**Urine metabolites of male Swiss Webster mice colonized with a six-member gut bacterial community including Clostridium sporogenes versus germ-free mice**

Germ-free male Swiss Webster mice were colonized for four weeks with six gut bacteria and compared with germ-free mice. The community was Clostridium sporogenes together with Bacteroides thetaiotaomicron, Collinsella aerofaciens, Eubacterium rectale, Parabacteroides distasonis and Edwardsiella tarda. C. sporogenes ferments aromatic and branched-chain amino acids by oxidative and reductive Stickland pathways, giving products the host absorbs and conjugates. Urine was analysed by reversed-phase LC-MS in positive mode.

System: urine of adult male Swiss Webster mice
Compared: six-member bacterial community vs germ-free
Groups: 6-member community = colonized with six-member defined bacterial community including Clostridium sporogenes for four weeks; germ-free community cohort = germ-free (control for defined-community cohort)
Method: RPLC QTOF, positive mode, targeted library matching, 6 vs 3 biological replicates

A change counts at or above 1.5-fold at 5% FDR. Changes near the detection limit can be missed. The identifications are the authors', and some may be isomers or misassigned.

Of 130 compounds compared, 14 were higher and 6 lower in “6-member community” than in “germ-free community cohort”.

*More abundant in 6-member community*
molecule	fold change	consistent replicates	q
N-(Indol-3-ylacetyl)alanine	79-fold	6/6	3e-09
Cinnamoylglycine	32-fold	6/6	7e-08
Hippuric acid	22-fold	6/6	7e-09
N-Acetylphenylalanine	18-fold	6/6	5e-09
N-Acetyltyrosine	15-fold	6/6	7e-08
Trimethylamine N-oxide	14-fold	6/6	7e-08
5-Hydroxyindole	13-fold	6/6	7e-08
Indoxyl glucuronide	12-fold	6/6	1e-06
3-Aminosalicylic acid	9.7-fold	6/6	7e-07
5-Aminopentanoic acid or Valine	5.2-fold	6/6	0.004
2-Hydroxypyridine	4.4-fold	6/6	1e-06
2-(4-Hydroxyphenyl)propionic acid	2.2-fold	6/6	0.02
4-Hydroxybenzoic acid	1.7-fold	6/6	0.02
Ferulic acid	1.6-fold	6/6	0.02

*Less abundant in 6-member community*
metabolite	fold change	consistent replicates	q
Choline	2.9-fold	6/6	0.0001
1-Methylnicotinamide	2.8-fold	6/6	0.001
Methyl indole-3-acetate	2-fold	6/6	0.01
Carnitine	1.8-fold	6/6	0.01
Suberylglycine	1.7-fold	6/6	0.05
1,6-Anhydroglucose	1.6-fold	6/6	0.01

The largest increases are host conjugates of aromatic compounds. These include N-(indol-3-ylacetyl)alanine, cinnamoylglycine, hippuric acid and N-acetylated phenylalanine and tyrosine, in line with Stickland metabolism of aromatic amino acids by C. sporogenes. Trimethylamine N-oxide rises while choline falls, consistent with microbes converting choline to trimethylamine, which the liver then oxidizes.